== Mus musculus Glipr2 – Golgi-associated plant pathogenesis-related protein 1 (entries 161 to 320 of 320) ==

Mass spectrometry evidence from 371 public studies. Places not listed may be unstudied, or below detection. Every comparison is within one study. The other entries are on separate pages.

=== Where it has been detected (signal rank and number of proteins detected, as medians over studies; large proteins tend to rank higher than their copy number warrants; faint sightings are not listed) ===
proximal colon — #3800 of 5900 (1 study)
Ba/F3 cells — #3700 of 5700 (1 study)
prefrontal cortex — #3900 of 6200 (1 study)
pancreatic islets — #3700 of 5500 (1 study)
Hepa 1-6 cells — #4400 of 7800 (1 study)
brain — #4400 of 7500 (11 studies, middle half 4000 to 4800)
gonadal adipose tissue — #4100 of 6400 (1 study)
brain endothelial cells — #4100 of 6400 (2 studies, 3400 to 4900)
embryo head — #4500 of 7400 (1 study)
hematopoietic progenitor cells — #4200 of 6600 (1 study)
striatum — #4600 of 7700 (2 studies, 3500 to 5700)
distal colon — #4100 of 6000 (1 study)
gonadal white adipocytes — #4600 of 7600 (1 study)
MutuDC cells — #4200 of 6400 (1 study)
E0771 cells — #4100 of 6000 (1 study)
brown adipose tissue — #4100 of 6100 (3 studies, 2800 to 4300)
testis — #5200 of 8900 (2 studies, 4700 to 5600)
intestinal epithelial cells — #4700 of 7300 (1 study)
adipose tissue — #4500 of 6500 (1 study)
IMG microglial cells — #5100 of 7700 (2 studies, 4800 to 5400)
spermatogonia — #5000 of 7300 (1 study)
blood progenitor cells — #5400 of 8300 (1 study)
colon epithelial cells — #5200 of 7700 (1 study)
pancreas — #5400 of 7900 (1 study)
thalamus — #6000 of 8800 (1 study)

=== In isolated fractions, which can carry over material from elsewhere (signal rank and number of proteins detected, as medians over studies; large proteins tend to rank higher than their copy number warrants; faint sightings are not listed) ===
C2C12 cells, nucleus — #53 of 5800 (1 study)
cytotoxic T cells, extracellular vesicles — #30 of 1500 (1 study)
T-cell blasts, exosomes — #62 of 3100 (1 study)
T-cell blasts, T-cell immunological synaptosomes — #78 of 3300 (1 study)
K7M2 cells, extracellular vesicles — #110 of 700 (1 study)
induced regulatory T cells, cell surface — #210 of 2400 (1 study)
mouse embryonic fibroblasts, extracellular vesicles — #100 of 380 (1 study)
HCA1 hepatocellular carcinoma cells, extracellular vesicles — #140 of 560 (1 study)
Engelbreth-Holm-Swarm sarcoma, extracellular matrix — #280 of 1600 (1 study)
bone marrow-derived dendritic cells, phagosomes — #440 of 2300 (1 study)
GT1-7 cells, light organelle pellet — #560 of 3500 (1 study)
stem cells, chromatin — #620 of 4300 (1 study)
GT1-7 cells, mitochondria — #610 of 3400 (1 study)
bone marrow neutrophils, neutrophil extracellular traps (Mus musculus with SFTS virus) — #680 of 4200 (1 study)
embryonic fibroblasts, membranes — #640 of 3700 (1 study)
spinal cord, insoluble fraction — #720 of 3800 (1 study)
MC3T3-E1 cells, matrix vesicles — #470 of 1600 (1 study)
bone marrow neutrophils, neutrophil extracellular traps — #870 of 4600 (1 study)
bone marrow, membranes — #1200 of 8500 (1 study)
E0771 LM2 cells, plasma membrane — #830 of 3300 (1 study)
brain microvessels, microvascular fragments — #1400 of 9100 (1 study)
mesothelial cells, membranes — #1200 of 6000 (1 study)
small intestinal epithelial cells, membranes — #1300 of 6400 (1 study)
brain endothelial cells, extracellular vesicles — #1100 of 4900 (1 study)
dermal microvascular endothelial cells, extracellular vesicles — #970 of 3300 (1 study)
C2C12 cells, cytoplasm — #1500 of 6900 (1 study)
hepatic stellate cells, membranes — #1100 of 3900 (1 study)

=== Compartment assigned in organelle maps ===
plasma membrane (UniProt gives Golgi) — cortical neurons, E14TG2a cells

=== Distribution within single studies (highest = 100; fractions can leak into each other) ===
mesangial cells 100
lung 100, spleen 26
blastocyst 100, morula 25, 8-cell embryo 16, 4-cell embryo 9, down to late 2-cell embryo 3
tendon 100, muscle-tendon junction 23, skeletal muscle 11
BV-2 cells 100, cultured microglia 66, microglia 5
lung 100, bone marrow 61, stomach 41, large intestine 36, down to brain 15
sciatic nerve 100, dorsal spinal cord 77, dorsal root ganglion 59, paw skin 44
fractions of neural stem cells: nucleus 100, whole 40, cytosol 31
cerebellum 100, olfactory bulb 47, frontal cortex 40, tectum 34, down to striatum 26
fractions of 4T1 cells: small extracellular vesicles 100, motile vesicles 24, blebbisomes 19, large extracellular vesicles 10, down to 2800 g pellet 5

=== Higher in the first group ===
LPS + IL-4 stimulation vs naive [primary B cells from mouse lymph nodes, activated in culture]: 1.8-fold (n=3)
MYCi361 vs untreated, both activated [primary B cells from mouse lymph nodes]: 1.7-fold (n=3)
LPS and IL-4 (24 h) vs naive [CD19+ B cells sorted from lymph nodes of adult C57BL/6 mice]: 2.2-fold (n=3)
TLR9 ligand added vs none, in wild-type B cells stimulated with anti-IgM and anti-CD40 [splenic CD23+ B cells from mice, purified and stimulated in vitro]: 2-fold (n=4)
TLR9 ligand added vs none, in Rock1 knockout B cells stimulated with anti-IgM and anti-CD40 [splenic CD23+ B cells from mice, purified and stimulated in vitro]: 1.8-fold (n=4)
anti-CD40 + IL-4 (40 h) vs naive [B cells purified from lymph nodes of adult C57BL/6 mice]: 4.3-fold (n=3)
anti-IgM + anti-CD40 + IL-4 (40 h) vs naive [B cells purified from lymph nodes of adult C57BL/6 mice]: 2.7-fold (n=3)
anti-IgM + IL-4 (40 h) vs naive [B cells purified from lymph nodes of adult C57BL/6 mice]: 2.9-fold (n=3)
blastocyst vs full-grown oocyte [blastocysts from C57BL/6J female x PWK/PhJ male mice, cultured in vitro from 8-cell embryos vs full-grown oocytes of C57BL/6J female mice]: quantified only in Blastocyst (n=2)
GATA-2 -77 enhancer mutant vs wild type [FACS-sorted blood progenitor cells from mice]: 1.9-fold (n=3)
Psme3 siRNA vs control luciferase siRNA [mouse C2C12 myoblast cells]: 1.5-fold (n=2)
sorafenib vs DMSO [C2C12 mouse myotubes]: 1.9-fold (n=3)
CYLD-deficient vs wild-type, day 3 of reprogramming [mouse embryonic fibroblasts and early iPSC colonies during reprogramming with Yamanaka factors]: 1.9-fold (n=3)
48 h of epiblast-like cell induction vs untreated [mouse embryonic stem cells (E14TG2a) differentiated towards epiblast-like cells]: 1.9-fold (n=4)
72 h of epiblast-like cell induction vs untreated [mouse embryonic stem cells (E14TG2a) differentiated towards epiblast-like cells]: 3.5-fold (n=4)
serum/LIF steady state vs 2iL ground state [mouse E14Tg2a embryonic stem cells]: 2.3-fold (n=3)
2iL to serum/LIF for 7 days vs 2iL [mouse E14Tg2a embryonic stem cells]: 3.1-fold (n=3)
PD0325901 only (CHIR99021 withdrawn) for 3 days vs 2iL [mouse E14Tg2a embryonic stem cells]: 2.1-fold (n=3)
XO vs XX wild type [female 1.8 XX mouse embryonic stem cells]: 2.2-fold (n=6)
7 days after traumatic brain injury vs sham [dentate gyrus bottom of the hippocampus of mice, laser-microdissected]: 24-fold (n=3)
Nrf2 knockout vs wild type [hippocampus of mice]: 2.1-fold (n=6)
pilocarpine-induced status epilepticus vs mock treatment, both 24 h after, diazepam given to both [hippocampus of adult male C57BL/6N mice]: 1.4-fold (n=4)
day 4 neutrophils vs day 0 progenitors, control cells [neutrophils differentiated from mouse Hoxb8 cells for 4 days vs mouse Hoxb8 cell-derived progenitors, before differentiation]: 68-fold (n=3)
Pam3CSK4 priming then transfected Kdo2-lipid A vs untreated [immortalized bone-marrow-derived macrophages from mice]: 2.2-fold (n=3)
sepsis-associated acute kidney injury vs sepsis without kidney injury, both 24 h after LPS [kidney of adult male C57BL/6 mice]: 2.3-fold (n=6)
liver-specific Uox knockout vs control [kidney of mice with hepatocyte-specific Uox deletion and control mice]: 1.7-fold (n=6)
CDAHFD vs regular chow [liver of mice]: 1.8-fold (n=6)
CCl4 vs olive oil control [liver of male C57BL/6 mice]: 1.3-fold (n=3)
hepatocyte Tsc1 knockout with RagA GTP vs wild type [livers of adult female mice after 24 h fasting]: 5.1-fold (n=4)
advanced NASH (fibrotic) vs normal [liver of mice]: 2.1-fold (n=8)
hepatocyte-specific Atg7 knockout vs control [cytoplasmic fraction of livers from 3-month-old C57BL/6 mice]: 4.5-fold
bleomycin-induced fibrosis at day 28 vs healthy day 0 [lung tissue of mice]: 1.6-fold (n=4)
bleomycin vs saline, in Vcan heterozygous mice [lung tissue of mice]: 1.7-fold (n=3)
Neisseria OMVs (50 µg/mL, 24 h) vs PBS [mouse macrophages in culture]: 1.9-fold (n=3)
LPS (100 ng/ml, 24 h) vs untrained [macrophages differentiated in culture from mouse Hoxb8 progenitors with M-CSF]: 2.5-fold (n=4)
poly(I:C) (10 µg/ml, 24 h) vs untrained [macrophages differentiated in culture from mouse Hoxb8 progenitors with M-CSF]: 3.5-fold (n=4)
IL-4 vs untreated [cultured primary mouse mast cells]: quantified only in IL-4 (n=4)
IgE and IL-4 vs untreated [cultured primary mouse mast cells]: quantified only in IgE + IL-4 (n=4)
IL-4 and IL-33 vs untreated [cultured primary mouse mast cells]: quantified only in IL-4 + IL-33 (n=4)
IgE, IL-4 and IL-33 vs untreated [cultured primary mouse mast cells]: quantified only in IgE + IL-4 + IL-33 (n=4)
monocytic MDSC vs TAM [purified monocytic myeloid-derived suppressor cells differentiated ex vivo from bone marrow of C57BL/6 mice vs ex vivo differentiated bone marrow-derived myeloid cells of C57BL/6 mice cultured in B16F0-MCSF conditioned medium]: 5-fold (n=3)
CpG vs mock [MutuDC dendritic cell line from mouse]: 1.8-fold (n=3)
bafilomycin A1 vs mock [MutuDC dendritic cell line from mouse]: 2.1-fold (n=3)
cerulein-induced acute pancreatitis vs sham [pancreas of mice]: 2.6-fold (n=6)
beta-cell Vps41 knockout vs floxed control [pancreatic islets of female mice]: 2.7-fold (n=3)
IFN-γ and LPS (24 h) vs untreated [mouse RAW264.7 macrophage cell line]: 22-fold (n=3, technical repeats)
Oat knockout vs heterozygous [retina of Oat mutant mouse line]: 1.6-fold (n=4)
high-fat diet, L-NAME and chronic hypoxia vs standard chow diet [right ventricle of adult mice]: 2-fold (n=4)
chronic hypoxia vs standard chow diet (normoxia) [right ventricle of adult mice]: 1.7-fold (n=4)
zygotene vs leptotene spermatocytes [sorted male germ cells from mouse testis]: quantified only in Zygotene (n=3)

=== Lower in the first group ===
L-carnitine vs none, both under mTOR inhibitor for 5 days [single pre-implantation mouse embryos]: 1.7-fold (n=4)
FOXO inhibitor vs none, both under mTOR inhibitor for 5 days [single pre-implantation mouse embryos]: 1.6-fold (n=4)
day 3 vs day 0 of reprogramming, wild-type [mouse embryonic fibroblasts and early iPSC colonies during reprogramming with Yamanaka factors]: 3.9-fold (n=3)
day 3 vs day 0 of reprogramming, CYLD-deficient [mouse embryonic fibroblasts and early iPSC colonies during reprogramming with Yamanaka factors]: 2.9-fold (n=3)
Lonp1 siRNA knockdown (48 h) vs non-targeting siRNA [immortalized mouse embryonic fibroblasts]: 1.6-fold (n=3)
epiblast-like cells (48 h differentiation) vs naive embryonic stem cells, both wild type [epiblast-like cells differentiated for 48 h from mouse J1 embryonic stem cells vs naive mouse J1 embryonic stem cells cultured in 2i/LIF]: 1.6-fold (n=3)
96 h vs 0 h [mouse embryonic stem cell-derived gastruloids]: 1.7-fold (n=3)
120 h vs 0 h [mouse embryonic stem cell-derived gastruloids]: 2-fold (n=3)
48 h vs 0 h [mouse embryonic stem cell-derived gastruloids]: 2-fold (n=3)
72 h vs 0 h [mouse embryonic stem cell-derived gastruloids]: 3.1-fold (n=3)
high-fat diet-induced obesity vs chow-fed control [inguinal white adipose tissue of adult male C57BL/6J mice]: 3.2-fold (n=5)
Stard7 intestinal epithelial knockout vs Stard7 floxed control, in Apc+/Min mice [intestinal crypts from 100-day-old Apc+/Min mice]: 1.9-fold (n=5)
Foxn1 overexpression vs GFP control, both in normoxia [cultured mouse keratinocytes co-cultured with dermal fibroblasts]: 1.8-fold
4 weeks vs 1 week of age [kidney of C57BL/6J mice]: 5-fold (n=10)
ethanol vs untreated, in Bbs4 knockout cells [mouse kidney medullary (KM) cells]: quantified only in Bbs4 KO untreated (n=3)
4 weeks vs 1 week of age [liver of C57BL/6J mice]: 3.2-fold (n=10)
old vs young [FACS-sorted muscle stem cells (satellite cells) from hindlimb muscle of mice]: 2.4-fold (n=8)
Erk1 R84S vs wild-type Erk1, day 3 [NIH3T3 mouse fibroblast stable clones expressing human Erk1]: 1.9-fold (n=3)
24 h 2D culture of primary hepatocytes vs whole liver [primary hepatocytes isolated from liver of adult male C57BL/6NTac mice and 2D-cultured vs liver of adult male C57BL/6NTac mice]: quantified only in Liver (n=8)
Stat3 S727 mutant vs wild type [in vitro differentiated Th17 T cells from mouse]: 1.7-fold (n=4)

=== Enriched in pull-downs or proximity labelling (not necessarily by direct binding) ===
doxycycline-induced V2 complementation vs no doxycycline [BiCAP GFP-trap pull-downs of FAM134B1-Venus fragment complexes from C2C12 myotubes]: 3-fold (n=4)
FAM134B1/FAM134B2 complex pull-down vs uninduced control [BiCAP GFP-trap pull-downs of FAM134B1-Venus fragment complexes from C2C12 myotubes]: 2.9-fold (n=4)
CD6-Strep-tag pull-down vs untagged wild-type control, both unstimulated [Strep-Tactin pull-downs from long-term expanded primary CD4+ T cells of C57BL/6 mice]: 2.7-fold (n=5)
CD5-OST pull-down vs wild-type control pull-down, not stimulated [Strep-Tactin pull-downs from short-term expanded primary CD4+ T cells of mice]: 3.5-fold (n=3)
CD5-OST pull-down vs wild-type control pull-down, anti-CD3 and anti-CD4 stimulation for 30 s [Strep-Tactin pull-downs from short-term expanded primary CD4+ T cells of mice]: 3.1-fold (n=3)
CD5-OST pull-down vs wild-type control pull-down, anti-CD3 and anti-CD4 stimulation for 120 s [Strep-Tactin pull-downs from short-term expanded primary CD4+ T cells of mice]: 2.9-fold (n=3)
FLAG-Eif4a2 isoform 1 pull-down vs empty FLAG vector [anti-FLAG pull-downs from Eif4a2-knockout mouse embryonic stem cells]: quantified only in Eif4a2 iso1 (n=3)
HDAC6 pull-down in wild-type vs HDAC6 knockout cells, both infected with influenza A virus [anti-HDAC6 pull-downs from mouse fibroblast cells]: 18-fold (n=3)

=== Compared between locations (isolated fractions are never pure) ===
MoVes vs small EVs [extracellular vesicles from mouse 4T1 breast cancer cells]: 3.7-fold lower (n=3)
MoVes vs large EVs [extracellular vesicles from mouse 4T1 breast cancer cells]: 2-fold higher (n=3)
cerebellum vs frontal cortex [Mus musculus]: 2.5-fold higher (n=8)
cTECs vs mTECs [Mus musculus]: 1.5-fold lower (n=3)
abscess vs cortex, 4 days post infection [Mus musculus]: quantified only in Abscess 4 dpi (n=3)
lung vs kidney [Mus musculus]: quantified only in lung (n=3)
lung vs liver, ZT7 [Mus musculus nuclear extract]: 22-fold higher (n=3)
mesangial cells vs endothelial cells [Mus musculus]: quantified only in mesangial (n=5)
nucleus vs whole cell input [mouse neural stem cells]: 2.4-fold higher (n=4)
nucleus vs cytosol [mouse neural stem cells]: 3-fold higher (n=4)
sorted mast cells vs total peritoneal exudate cells [Mus musculus]: 1.9-fold higher (n=6)
pDC vs cDC1 [Mus musculus]: 3.5-fold lower (n=4)
TIS vs parental cell lysate [Mus musculus T-cell blasts]: 57-fold higher (n=3)
exosomes vs parental cell lysate [Mus musculus T-cell blasts]: 110-fold higher (n=3)
TIS vs parental cell lysate [Mus musculus T-cell blasts]: 58-fold higher (n=3)
exosomes vs parental cell lysate [Mus musculus T-cell blasts]: 29-fold higher (n=3)
CD8+ vs CD4+ T-cell blast lysate [Mus musculus T-cell blasts]: 2-fold higher (n=3)
tendon vs central muscle [soleus muscle of mice, dissected into parts]: 7.9-fold higher (n=4)
tendon vs muscle-tendon junction [soleus muscle of mice, dissected into parts]: 4-fold higher (n=4)